LOC100777096 – non-specific serine/threonine protein kinase, Glycine max

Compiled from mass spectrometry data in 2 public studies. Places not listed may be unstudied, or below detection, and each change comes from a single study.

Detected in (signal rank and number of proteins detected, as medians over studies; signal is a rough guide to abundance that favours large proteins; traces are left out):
radicle	rank 1800 of 3100 (1 study)
leaf	rank 4000 of 7200 (1 study)

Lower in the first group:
radicles of germinating soybean seeds | 50 mM CaCl2 vs water | 5.6× (n=3)